Neurospora crassa Acetolactate synthase (NCU08771)

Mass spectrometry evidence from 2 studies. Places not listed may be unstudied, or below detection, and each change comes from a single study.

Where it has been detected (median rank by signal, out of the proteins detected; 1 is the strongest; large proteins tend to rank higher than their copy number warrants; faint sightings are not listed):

- conidia: no. 390 of 3600 (1 study)
- mycelium: no. 980 of 3600 (1 study)
- cultured cells: no. 1900 of 3600 (1 study)